**Bordetella pertussis BP3146 (asparagine synthase (glutamine-hydrolyzing))**

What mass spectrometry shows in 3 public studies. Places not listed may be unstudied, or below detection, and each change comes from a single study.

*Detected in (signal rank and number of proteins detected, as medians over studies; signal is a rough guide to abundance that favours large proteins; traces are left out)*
• cultured cells; #870 of 1900 (2 studies, 640 to 1100)

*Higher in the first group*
• hfq deletion vs wild type, both in iron-depleted medium, in Bordetella pertussis Tohama I cultured in Steiner-Scholte medium: quantified only in hfq mutant iron-depleted (n=4)
• 50 mM MgSO4 modulating conditions vs non-modulating conditions, in wild type, in Bordetella pertussis Tohama I cells grown in Stainer-Scholte medium: 1.7x (n=5)

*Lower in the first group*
• iron-depleted vs iron-replete medium, wild type, in Bordetella pertussis Tohama I cultured in Steiner-Scholte medium: quantified only in WT iron-replete (n=4)